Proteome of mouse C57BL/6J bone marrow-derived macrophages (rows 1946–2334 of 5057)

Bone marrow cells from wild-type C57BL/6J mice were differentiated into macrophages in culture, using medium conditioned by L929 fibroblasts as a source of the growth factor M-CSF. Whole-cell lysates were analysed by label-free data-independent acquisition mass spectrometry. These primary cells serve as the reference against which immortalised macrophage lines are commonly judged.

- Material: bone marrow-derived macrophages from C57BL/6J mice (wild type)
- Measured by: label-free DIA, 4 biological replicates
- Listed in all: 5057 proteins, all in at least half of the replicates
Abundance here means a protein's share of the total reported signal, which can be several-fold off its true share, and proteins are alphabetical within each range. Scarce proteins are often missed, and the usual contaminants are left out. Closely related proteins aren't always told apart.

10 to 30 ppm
- Abce1, ATP-binding cassette sub-family E member 1 [P61222]
- Abi3, ABI gene family member 3 [Q8BYZ1]
- Acad8, Isobutyryl-CoA dehydrogenase, mitochondrial [Q9D7B6]
- Acad9, Complex I assembly factor ACAD9, mitochondrial [Q8JZN5]
- Acadvl, Very long-chain specific acyl-CoA dehydrogenase, mitochondrial [P50544]
- Acot13, Acyl-coenzyme A thioesterase 13 [Q9CQR4]
- Acsl1, Long-chain-fatty-acid--CoA ligase 1 [P41216]
- Acsl3, Fatty acid CoA ligase Acsl3 [Q9CZW4]
- Acsl5, Long-chain-fatty-acid--CoA ligase 5 [Q8JZR0]
- Adam15, Disintegrin and metalloproteinase domain-containing protein 15 [O88839]
- Adam17, Disintegrin and metalloproteinase domain-containing protein 17 [Q9Z0F8]
- Add1, Alpha-adducin [Q9QYC0]
- Add3, Gamma-adducin [Q9QYB5]
- Adk, Adenosine kinase [P55264]
- Adprs, ADP-ribosylhydrolase ARH3 [Q8CG72]
- Adsl, Adenylosuccinate lyase [P54822]
- Afdn, Afadin [Q9QZQ1]
- Ago2, Protein argonaute-2 [Q8CJG0]
- Aif1, Allograft inflammatory factor 1 [O70200]
- Akap8, A-kinase anchor protein 8 [Q9DBR0]
- Aldh1l1, Cytosolic 10-formyltetrahydrofolate dehydrogenase [Q8R0Y6]
- Amfr, E3 ubiquitin-protein ligase AMFR [Q9R049]
- Ampd2, AMP deaminase 2 [Q9DBT5]
- Ampd3, AMP deaminase 3 [O08739]
- Ap1g1, AP-1 complex subunit gamma-1 [P22892]
- Ap2s1, AP-2 complex subunit sigma [P62743]
- Ap3m1, AP-3 complex subunit mu-1 [Q9JKC8]
- Apip, Methylthioribulose-1-phosphate dehydratase [Q9WVQ5]
- Apmap, Adipocyte plasma membrane-associated protein [Q9D7N9]
- Appl1, DCC-interacting protein 13-alpha [Q8K3H0]
- Arfgap1, ADP-ribosylation factor GTPase-activating protein 1 [Q9EPJ9]
- Arhgap15, Rho GTPase-activating protein 15 [Q811M1]
- Arhgap18, Rho GTPase-activating protein 18 [Q8K0Q5]
- Arhgap22, Rho GTPase-activating protein 22 [Q8BL80]
- Arl2, ADP-ribosylation factor-like protein 2 [Q9D0J4]
- Arl3, ADP-ribosylation factor-like protein 3 [Q9WUL7]
- Arpp19, cAMP-regulated phosphoprotein 19 [P56212]
- Asap1, Arf-GAP with SH3 domain, ANK repeat and PH domain-containing protein 1 [Q9QWY8]
- Aspscr1, Tether containing UBX domain for GLUT4 [Q8VBT9]
- Atad1, Outer mitochondrial transmembrane helix translocase [Q9D5T0]
- Atg12, Ubiquitin-like protein ATG12 [Q9CQY1]
- Atp2a3, Sarcoplasmic/endoplasmic reticulum calcium ATPase 3 [Q64518]
- Atp6ap2, Renin receptor [Q9CYN9]
- Atxn3, Ataxin-3 [Q9CVD2]
- Auh, Methylglutaconyl-CoA hydratase, mitochondrial [Q9JLZ3]
- Bag3, BAG family molecular chaperone regulator 3 [Q9JLV1]
- Baiap2, BAR/IMD domain-containing adapter protein 2 [Q8BKX1]
- Baz1b, Tyrosine-protein kinase BAZ1B [Q9Z277]
- Bcas2, Pre-mRNA-splicing factor SPF27 [Q9D287]
- Bcl10, B-cell lymphoma/leukemia 10 [Q9Z0H7]
- Bcl2l13, Bcl-2-like protein 13 [P59017]
- Bmp2k, BMP-2-inducible protein kinase [Q91Z96]
- Bola1, BolA-like protein 1 [Q9D8S9]
- Bop1, Ribosome biogenesis protein BOP1 [P97452]
- Bpnt1, 3'(2'),5'-bisphosphate nucleotidase 1 [Q9Z0S1]
- Brix1, Ribosome biogenesis protein BRX1 homolog [Q9DCA5]
- Bud31, Protein BUD31 homolog [Q6PGH1]
- Card9, Caspase recruitment domain-containing protein 9 [A2AIV8]
- Ccar2, Cell cycle and apoptosis regulator protein 2 [Q8VDP4]
- Ccdc43, Coiled-coil domain-containing protein 43 [Q9CR29]
- Cd2ap, CD2-associated protein [Q9JLQ0]
- Cd2bp2, CD2 antigen cytoplasmic tail-binding protein 2 [Q9CWK3]
- Cd74, H-2 class II histocompatibility antigen gamma chain [P04441]
- Cdk14, Cyclin-dependent kinase 14 [O35495]
- Cdk4, Cyclin-dependent kinase 4 [P30285]
- Cdk5, Cyclin-dependent kinase 5 [P49615]
- Celf1, CUGBP Elav-like family member 1 [P28659]
- Cers6, Ceramide synthase 6 [Q8C172]
- Cert1, Ceramide transfer protein [Q9EQG9]
- Cfdp1, Craniofacial development protein 1 [O88271]
- Chordc1, Cysteine and histidine-rich domain-containing protein 1 [Q9D1P4]
- Ciao2a, Cytosolic iron-sulfur assembly component 2A [Q9DCL2]
- Ciao2b, Cytosolic iron-sulfur assembly component 2B [Q9D187]
- Clasp2, CLIP-associating protein 2 [Q8BRT1]
- Clcn4/Clcn5, H(+)/Cl(-) exchange transporter 4 [Q61418]
- Clec6a, C-type lectin domain family 6 member A [Q9JKF4]
- Clpp, ATP-dependent Clp protease proteolytic subunit, mitochondrial [O88696]
- Cnp, 2',3'-cyclic-nucleotide 3'-phosphodiesterase [P16330]
- Cog5, Conserved oligomeric Golgi complex subunit 5 [Q8C0L8]
- Commd2, COMM domain-containing protein 2 [Q8BXC6]
- Commd5, COMM domain-containing protein 5 [Q8R395]
- Cox7a2, Cytochrome c oxidase subunit 7A2, mitochondrial [P48771]
- Cpsf7, Cleavage and polyadenylation specificity factor subunit 7 [Q8BTV2]
- Creld2, Protein disulfide isomerase Creld2 [Q9CYA0]
- Csf2ra, Granulocyte-macrophage colony-stimulating factor receptor subunit alpha [Q00941]
- Csnk2b, Casein kinase II subunit beta [P67871]
- Cst3, Cystatin-C [P21460]
- Cstf2, Cleavage stimulation factor subunit 2 [Q8BIQ5]
- Ctbs, Di-N-acetylchitobiase [Q8R242]
- Cttnbp2nl, CTTNBP2 N-terminal-like protein [Q99LJ0]
- Cyria, CYFIP-related Rac1 interactor A [Q8BHZ0]
- D17h6s53e, Uncharacterized protein C6orf47 homolog [Q9Z1R4]
- Dag1, Dystroglycan 1 [Q62165]
- Dcakd, Dephospho-CoA kinase domain-containing protein [Q8BHC4]
- Dctn4, Dynactin subunit 4 [Q8CBY8]
- Ddb1, DNA damage-binding protein 1 [Q3U1J4]
- Dgkz, Diacylglycerol kinase zeta [Q80UP3]
- Dhcr24, Delta(24)-sterol reductase [Q8VCH6]
- Dhrs7b, Dehydrogenase/reductase SDR family member 7B [Q99J47]
- Diaph2, Protein diaphanous homolog 2 [O70566]
- Dkc1, H/ACA ribonucleoprotein complex subunit DKC1 [Q9ESX5]
- Dnajb14, DnaJ homolog subfamily B member 14 [Q149L6]
- Dnajc19, Mitochondrial import inner membrane translocase subunit TIM14 [Q9CQV7]
- Dnajc9, DnaJ homolog subfamily C member 9 [Q91WN1]
- Dnm3, Dynamin-3 [Q8BZ98]
- Dnpep, Aspartyl aminopeptidase [Q9Z2W0]
- Dock11, Dedicator of cytokinesis protein 11 [A2AF47]
- Dok3, Docking protein 3 [Q9QZK7]
- Dpf2, Zinc finger protein ubi-d4 [Q61103]
- Ebna1bp2, Probable rRNA-processing protein EBP2 [Q9D903]
- Edc4, Enhancer of mRNA-decapping protein 4 [Q3UJB9]
- Eif2ak2, Interferon-induced, double-stranded RNA-activated protein kinase [Q03963]
- Endod1, Endonuclease domain-containing 1 protein [Q8C522]
- Epn1, Epsin-1 [Q80VP1]
- Ergic1, Endoplasmic reticulum-Golgi intermediate compartment protein 1 [Q9DC16]
- Etfdh, Electron transfer flavoprotein-ubiquinone oxidoreductase, mitochondrial [Q921G7]
- Exoc1, Exocyst complex component 1 [Q8R3S6]
- Exoc3, Exocyst complex component 3 [Q6KAR6]
- Exoc4, Exocyst complex component 4 [O35382]
- Faf1, FAS-associated factor 1 [P54731]
- Faf2, FAS-associated factor 2 [Q3TDN2]
- Faim, Fas apoptotic inhibitory molecule 1 [Q9WUD8]
- Fam50a, Protein FAM50A [Q9WV03]
- Fam98b, Protein FAM98B [Q80VD1]
- Fes, Tyrosine-protein kinase Fes/Fps [P16879]
- Fhod1, FH1/FH2 domain-containing protein 1 [Q6P9Q4]
- Frg1, Protein FRG1 [P97376]
- Gas7, Growth arrest-specific protein 7 [Q60780]
- Gatad2b, Transcriptional repressor p66-beta [Q8VHR5]
- Gda, Guanine deaminase [Q9R111]
- Gga2, ADP-ribosylation factor-binding protein GGA2 [Q6P5E6]
- Ghitm, Growth hormone-inducible transmembrane protein [Q91VC9]
- Gmip, GEM-interacting protein [Q6PGG2]
- Gmpr2, GMP reductase 2 [Q99L27]
- Gmps, GMP synthase [glutamine-hydrolyzing] [Q3THK7]
- Gna13, Guanine nucleotide-binding protein subunit alpha-13 [P27601]
- Golga5, Golgin subfamily A member 5 [Q9QYE6]
- Gosr2, Golgi SNAP receptor complex member 2 [O35166]
- Gpaa1, GPI-anchor transamidase component GPAA1 [Q9WTK3]
- Gpd1l, Glycerol-3-phosphate dehydrogenase 1-like protein [Q3ULJ0]
- Gpd2, Glycerol-3-phosphate dehydrogenase, mitochondrial [Q64521]
- Gphn, Gephyrin [Q8BUV3]
- Gpr137b, Integral membrane protein GPR137B [Q8BNQ3]
- Gps1, COP9 signalosome complex subunit 1 [Q99LD4]
- Gpx4, Phospholipid hydroperoxide glutathione peroxidase GPX4 [O70325]
- Gss, Glutathione synthetase [P51855]
- Gsta3, Glutathione S-transferase A3 [P30115]
- Gtf2f1, General transcription factor IIF subunit 1 [Q3THK3]
- Gtf2i, General transcription factor II-I [Q9ESZ8]
- Gtpbp4, GTP-binding protein 4 [Q99ME9]
- Gvin1, Interferon-induced very large GTPase 1 [Q80SU7]
- Hagh, Hydroxyacylglutathione hydrolase, mitochondrial [Q99KB8]
- Hfe, Hereditary hemochromatosis protein homolog [P70387]
- Hk2, Hexokinase-2 [O08528]
- Homer3, Homer protein homolog 3 [Q99JP6]
- Hsdl1, Inactive hydroxysteroid dehydrogenase-like protein 1 [Q8BTX9]
- Hspbp1, Hsp70-binding protein 1 [Q99P31]
- Iars2, Isoleucine--tRNA ligase, mitochondrial [Q8BIJ6]
- Ipo9, Importin-9 [Q91YE6]
- Irak4, Interleukin-1 receptor-associated kinase 4 [Q8R4K2]
- Irf5, Interferon regulatory factor 5 [P56477]
- Itga5, Integrin alpha-5 [P11688]
- Itm2b, Integral membrane protein 2B [O89051]
- Kiaa2013, Uncharacterized protein KIAA2013 [Q91X21]
- Kif2a, Kinesin-like protein KIF2A [P28740]
- Lactb2, Endoribonuclease LACTB2 [Q99KR3]
- Lage3, EKC/KEOPS complex subunit Lage3 [Q9CR70]
- Lcp2, Lymphocyte cytosolic protein 2 [Q60787]
- Lemd2, LEM domain-containing protein 2 [Q6DVA0]
- Lmf2, Lipase maturation factor 2 [Q8C3X8]
- Lrrfip2, Leucine-rich repeat flightless-interacting protein 2 [Q91WK0]
- Lsm14a, Protein LSM14 homolog A [Q8K2F8]
- Luc7l, Putative RNA-binding protein Luc7-like 1 [Q9CYI4]
- Luc7l2, Putative RNA-binding protein Luc7-like 2 [Q7TNC4]
- Lzic, Protein LZIC [Q8K3C3]
- Man2a1, Alpha-mannosidase 2 [P27046]
- Manba, Beta-mannosidase [Q8K2I4]
- Map1lc3b, Microtubule-associated protein 1 light chain 3 beta [Q9CQV6]
- Map2k2, Dual specificity mitogen-activated protein kinase kinase 2 [Q63932]
- Map2k4, Dual specificity mitogen-activated protein kinase kinase 4 [P47809]
- Maz, Myc-associated zinc finger protein [P56671]
- Mbd2, Methyl-CpG-binding domain protein 2 [Q9Z2E1]
- Mcl1, Induced myeloid leukemia cell differentiation protein Mcl-1 homolog [P97287]
- Mcu, Calcium uniporter protein, mitochondrial [Q3UMR5]
- Mia3, Transport and Golgi organization protein 1 homolog [Q8BI84]
- Milr1, Allergin-1 [Q3TB92]
- Mknk1, MAP kinase-interacting serine/threonine-protein kinase 1 [O08605]
- Mlkl, Mixed lineage kinase domain-like protein [Q9D2Y4]
- Mob4, MOB-like protein phocein [Q6PEB6]
- Mpst, 3-mercaptopyruvate sulfurtransferase [Q99J99]
- Mrpl13, Large ribosomal subunit protein uL13m [Q9D1P0]
- Mrpl17, Large ribosomal subunit protein bL17m [Q9D8P4]
- Mrpl21, Large ribosomal subunit protein bL21m [Q9D1N9]
- Mrpl23, Large ribosomal subunit protein uL23m [O35972]
- Mrpl24, Large ribosomal subunit protein uL24m [Q9CQ06]
- Mrpl38, Large ribosomal subunit protein mL38 [Q8K2M0]
- Mrpl4, Large ribosomal subunit protein uL4m [Q9DCU6]
- Mrpl40, Large ribosomal subunit protein mL40 [Q9Z2Q5]
- Mrpl41, Large ribosomal subunit protein mL41 [Q9CQN7]
- Mrpl58, Large ribosomal subunit protein mL62 [Q8R035]
- Mrps5, Small ribosomal subunit protein uS5m [Q99N87]
- Mrps6, Small ribosomal subunit protein bS6m [P58064]
- Mrtfb, Myocardin-related transcription factor B [P59759]
- Mtmr6, Phosphatidylinositol-3,5-bisphosphate 3-phosphatase MTMR6 [Q8VE11]
- Mtss1, Protein MTSS 1 [Q8R1S4]
- Myo5b/Myo5a, Unconventional myosin-Vb [P21271]
- Nae1, NEDD8-activating enzyme E1 regulatory subunit [Q8VBW6]
- Nck1, SH2/SH3 adapter protein Nck1 [Q99M51]
- Ncoa5, Nuclear receptor coactivator 5 [Q91W39]
- Ndufa10, NADH dehydrogenase [ubiquinone] 1 alpha subcomplex subunit 10, mitochondrial [Q99LC3]
- Ndufa12, NADH dehydrogenase [ubiquinone] 1 alpha subcomplex subunit 12 [Q7TMF3]
- Ndufa9, NADH dehydrogenase [ubiquinone] 1 alpha subcomplex subunit 9, mitochondrial [Q9DC69]
- Ndufaf2, NADH dehydrogenase [ubiquinone] 1 alpha subcomplex assembly factor 2 [Q59J78]
- Ndufb5, NADH dehydrogenase [ubiquinone] 1 beta subcomplex subunit 5, mitochondrial [Q9CQH3]
- Ndufs7, NADH dehydrogenase [ubiquinone] iron-sulfur protein 7, mitochondrial [Q9DC70]
- Nenf, Neudesin [Q9CQ45]
- Nfatc2, Nuclear factor of activated T-cells, cytoplasmic 2 [Q60591]
- Nfkb2, Nuclear factor NF-kappa-B p100 subunit [Q9WTK5]
- Nfkbib, NF-kappa-B inhibitor beta [Q60778]
- Nipsnap1, Protein NipSnap homolog 1 [O55125]
- Nomo1, BOS complex subunit NOMO1 [Q6GQT9]
- Nop2, 28S rRNA (cytosine-C(5))-methyltransferase [Q922K7]
- Nploc4, Nuclear protein localization protein 4 homolog [P60670]
- Nras, GTPase NRas [P08556]
- Nrp2, Neuropilin-2 [O35375]
- Nsun2, RNA cytosine C(5)-methyltransferase NSUN2 [Q1HFZ0]
- Nubp2, Cytosolic Fe-S cluster assembly factor NUBP2 [Q9R061]
- Nudt5, ADP-sugar pyrophosphatase [Q9JKX6]
- Nup214, Nuclear pore complex protein Nup214 [Q80U93]
- Nup35, Nucleoporin NUP35 [Q8R4R6]
- Nup62, Nuclear pore glycoprotein p62 [Q63850]
- Nxf1, Nuclear RNA export factor 1 [Q99JX7]
- Oga, Protein O-GlcNAcase [Q9EQQ9]
- Ogfr, Opioid growth factor receptor [Q99PG2]
- Osbp, Oxysterol-binding protein 1 [Q3B7Z2]
- Oxa1l, Mitochondrial inner membrane protein OXA1L [Q8BGA9]
- P2rx7, P2X purinoceptor 7 [Q9Z1M0]
- Pacc1, Proton-activated chloride channel [Q9D771]
- Pak1, Serine/threonine-protein kinase PAK 1 [O88643]
- Pals2, Protein PALS2 [Q9JLB0]
- Pam16, Mitochondrial import inner membrane translocase subunit TIM16 [Q9CQV1]
- Papss1, Bifunctional 3'-phosphoadenosine 5'-phosphosulfate synthase 1 [Q60967]
- Pds5a, Sister chromatid cohesion protein PDS5 homolog A [Q6A026]
- Peak1, Inactive tyrosine-protein kinase PEAK1 [Q69Z38]
- Pfdn1, Prefoldin subunit 1 [Q9CWM4]
- Pfdn5, Prefoldin subunit 5 [Q9WU28]
- Pi4ka, Phosphatidylinositol 4-kinase alpha [E9Q3L2]
- Pip4k2b, Phosphatidylinositol 5-phosphate 4-kinase type-2 beta [Q80XI4]
- Pip4k2c, Phosphatidylinositol 5-phosphate 4-kinase type-2 gamma [Q91XU3]
- Pip4p1, Type 1 phosphatidylinositol 4,5-bisphosphate 4-phosphatase [Q3TWL2]
- Plaur, Urokinase plasminogen activator surface receptor [P35456]
- Plekha2, Pleckstrin homology domain-containing family A member 2 [Q9ERS5]
- Pls1/Pls3, Plastin-1 [Q3V0K9]
- Pls3, Plastin-3 [Q99K51]
- Pmpcb, Mitochondrial-processing peptidase subunit beta [Q9CXT8]
- Pnkp, Bifunctional polynucleotide phosphatase/kinase [Q9JLV6]
- Pnpo, Pyridoxine-5'-phosphate oxidase [Q91XF0]
- Pnpt1, Polyribonucleotide nucleotidyltransferase 1, mitochondrial [Q8K1R3]
- Polr2b, DNA-directed RNA polymerase II subunit RPB2 [Q8CFI7]
- Pon2, Serum paraoxonase/arylesterase 2 [Q62086]
- Ppid, Peptidyl-prolyl cis-trans isomerase D [Q9CR16]
- Ppm1b, Protein phosphatase 1B [P36993]
- Ppp1r11, E3 ubiquitin-protein ligase PPP1R11 [Q8K1L5]
- Ppp1r12c, Protein phosphatase 1 regulatory subunit 12C [Q3UMT1]
- Ppp1r21, Protein phosphatase 1 regulatory subunit 21 [Q3TDD9]
- Ppp4c, Serine/threonine-protein phosphatase 4 catalytic subunit [P97470]
- Ppp4r2, Serine/threonine-protein phosphatase 4 regulatory subunit 2 [Q0VGB7]
- Ppp5c, Serine/threonine-protein phosphatase 5 [Q60676]
- Ppt2, Lysosomal thioesterase PPT2 [O35448]
- Praf2, PRA1 family protein 2 [Q9JIG8]
- Prkcb, Protein kinase C beta type [P68404]
- Prmt5, Protein arginine N-methyltransferase 5 [Q8CIG8]
- Prpf3, U4/U6 small nuclear ribonucleoprotein Prp3 [Q922U1]
- Prrc2a, Protein PRRC2A [Q7TSC1]
- Prune2, Protein prune homolog 2 [Q52KR3]
- Psen2, Presenilin-2 [Q61144]
- Psmb5, Proteasome subunit beta type-5 [O55234]
- Psmb9, Proteasome subunit beta type-9 [O35522]
- Psph, Phosphoserine phosphatase [Q99LS3]
- Ptpn23, Tyrosine-protein phosphatase non-receptor type 23 [Q6PB44]
- Ptprj, Receptor-type tyrosine-protein phosphatase eta [Q64455]
- Pwp1, Periodic tryptophan protein 1 homolog [Q99LL5]
- Pygl, Glycogen phosphorylase, liver form [Q9ET01]
- Q3UE31, Uncharacterized protein KIAA0930 homolog
- Q6PIU9, Uncharacterized protein FLJ45252 homolog
- Q9D937, Uncharacterized protein C11orf98 homolog
- Rab5a, Ras-related protein Rab-5A [Q9CQD1]
- Rae1, mRNA export factor [Q8C570]
- Ranbp2, E3 SUMO-protein ligase RanBP2 [Q9ERU9]
- Ranbp3, Ran-binding protein 3 [Q9CT10]
- Rasa3, Ras GTPase-activating protein 3 [Q60790]
- Raver1, Ribonucleoprotein PTB-binding 1 [Q9CW46]
- Rbm17, Splicing factor 45 [Q8JZX4]
- Rbm42, RNA-binding protein 42 [Q91V81]
- Rbm7, RNA-binding protein 7 [Q9CQT2]
- Rcsd1, CapZ-interacting protein [Q3UZA1]
- Rfc3, Replication factor C subunit 3 [Q8R323]
- Rgs19, Regulator of G-protein signaling 19 [Q9CX84]
- Rhob, Rho-related GTP-binding protein RhoB [P62746]
- Rhot1, Mitochondrial Rho GTPase 1 [Q8BG51]
- Ric8a, Chaperone Ric-8A [Q3TIR3]
- Rpa2, Replication protein A 32 kDa subunit [Q62193]
- Rrs1, Ribosome biogenesis regulatory protein homolog [Q9CYH6]
- Rtn4, Reticulon-4 [Q99P72]
- Samm50, Sorting and assembly machinery component 50 homolog [Q8BGH2]
- Sart1, U4/U6.U5 tri-snRNP-associated protein 1 [Q9Z315]
- Sart3, Spliceosome associated factor 3, U4/U6 recycling protein [Q9JLI8]
- Sdhaf4, Succinate dehydrogenase assembly factor 4, mitochondrial [Q8BTE0]
- Sec16a, Protein transport protein Sec16A [E9QAT4]
- Sec63, Translocation protein SEC63 homolog [Q8VHE0]
- Sf3a2, Splicing factor 3A subunit 2 [Q62203]
- Sin3a, Paired amphipathic helix protein Sin3a [Q60520]
- Sipa1, Signal-induced proliferation-associated protein 1 [P46062]
- Slc15a3, Solute carrier family 15 member 3 [Q8BPX9]
- Slc25a22, Mitochondrial glutamate carrier 1 [Q9D6M3]
- Slc38a10, Solute carrier family 38 member 10 [Q5I012]
- Slc44a2, Choline transporter-like protein 2 [Q8BY89]
- Slc7a5, Large neutral amino acids transporter small subunit 1 [Q9Z127]
- Smarce1, SWI/SNF-related matrix-associated actin-dependent regulator of chromatin subfamily E member 1 [O54941]
- Smc2, Structural maintenance of chromosomes protein 2 [Q8CG48]
- Smc4, Structural maintenance of chromosomes protein 4 [Q8CG47]
- Smchd1, Structural maintenance of chromosomes flexible hinge domain-containing protein 1 [Q6P5D8]
- Snrpf, Small nuclear ribonucleoprotein F [P62307]
- Snx30, Sorting nexin-30 [Q8CE50]
- Sp110, Sp110 nuclear body protein [Q8BVK9]
- Sphk2, Sphingosine kinase 2 [Q9JIA7]
- Spryd7, SPRY domain-containing protein 7 [Q3TFQ1]
- Ssu72, RNA polymerase II subunit A C-terminal domain phosphatase SSU72 [Q9CY97]
- Stam2, Signal transducing adapter molecule 2 [O88811]
- Stard3nl, STARD3 N-terminal-like protein [Q9DCI3]
- Stk24, Serine/threonine-protein kinase 24 [Q99KH8]
- Stk26/Stk24, Serine/threonine-protein kinase 26 [Q99JT2]
- Stk3, Serine/threonine-protein kinase 3 [Q9JI10]
- Strip1, Striatin-interacting protein 1 [Q8C079]
- Sumf1, Formylglycine-generating enzyme [Q8R0F3]
- Sumo3, Small ubiquitin-related modifier 3 [Q9Z172]
- Tap1, Antigen peptide transporter 1 [P21958]
- Tap2, Antigen peptide transporter 2 [P36371]
- Tbc1d17, TBC1 domain family member 17 [Q8BYH7]
- Themis2, Protein THEMIS2 [Q91YX0]
- Thumpd1, THUMP domain-containing protein 1 [Q99J36]
- Timm10, Mitochondrial import inner membrane translocase subunit Tim10 [P62073]
- Tmpo, Lamina-associated polypeptide 2, isoforms alpha/zeta [Q61033]
- Tmx2, Thioredoxin-related transmembrane protein 2 [Q9D710]
- Tnfaip8, Tumor necrosis factor alpha-induced protein 8 [Q921Z5]
- Tollip, Toll-interacting protein [Q9QZ06]
- Tor4a, Torsin-4A [Q8BH02]
- Trappc4, Trafficking protein particle complex subunit 4 [Q9ES56]
- Trex1, Three-prime repair exonuclease 1 [Q91XB0]
- Tsn, Translin [Q62348]
- Tsnax, Translin-associated protein X [Q9QZE7]
- Ttll12, Tubulin--tyrosine ligase-like protein 12 [Q3UDE2]
- Ttyh3, Protein tweety homolog 3 [Q6P5F7]
- Tubg1, Tubulin gamma-1 chain [P83887]
- U2af2, Splicing factor U2AF 65 kDa subunit [P26369]
- Uba5, Ubiquitin-like modifier-activating enzyme 5 [Q8VE47]
- Ubap1, Ubiquitin-associated protein 1 [Q8BH48]
- Ubap2, Ubiquitin-associated protein 2 [Q91VX2]
- Ube2q1, Ubiquitin-conjugating enzyme E2 Q1 [Q7TSS2]
- Ubl4a, Ubiquitin-like protein 4A [P21126]
- Ubl7, Ubiquitin-like protein 7 [Q91W67]
- Ubxn4, UBX domain-containing protein 4 [Q8VCH8]
- Ufl1, E3 UFM1-protein ligase 1 [Q8CCJ3]
- Uprt, Uracil phosphoribosyltransferase homolog [B1AVZ0]
- Uqcr10, Cytochrome b-c1 complex subunit 9 [Q8R1I1]
- Usp9x, Ubiquitin carboxyl-terminal hydrolase 9X [P70398]
- Vbp1, Prefoldin subunit 3 [P61759]
- Vcpip1, Deubiquitinating protein VCPIP1 [Q8CDG3]
- Vps18, Vacuolar protein sorting-associated protein 18 homolog [Q8R307]
- Vps25, Vacuolar protein-sorting-associated protein 25 [Q9CQ80]
- Vps28, Vacuolar protein sorting-associated protein 28 homolog [Q9D1C8]
- Vps33a, Vacuolar protein sorting-associated protein 33A [Q9D2N9]
- Vps36, Vacuolar protein-sorting-associated protein 36 [Q91XD6]
- Vps39, Vam6/Vps39-like protein [Q8R5L3]
- Vps4a, Vacuolar protein sorting-associated protein 4A [Q8VEJ9]
- Vps51, Vacuolar protein sorting-associated protein 51 homolog [Q3UVL4]
- Washc3, WASH complex subunit 3 [Q9CR27]
- Washc4, WASH complex subunit 4 [Q3UMB9]
- Wdfy4, WD repeat- and FYVE domain-containing protein 4 [E9Q2M9]
- Wdr18, WD repeat-containing protein 18 [Q4VBE8]
- Wdr91, WD repeat-containing protein 91 [Q7TMQ7]
- Yipf3, Protein YIPF3 [Q3UDR8]
- Ythdf2, YTH domain-containing family protein 2 [Q91YT7]
- Ythdf3, YTH domain-containing family protein 3 [Q8BYK6]
- Yy1, Transcriptional repressor protein YY1 [Q00899]
- Zbtb8os, Protein archease [Q505B7]
- Zc3h15, Zinc finger CCCH domain-containing protein 15 [Q3TIV5]
- Zc3hav1, Zinc finger CCCH-type antiviral protein 1 [Q3UPF5]
- Zfpl1, Zinc finger protein-like 1 [Q9DB43]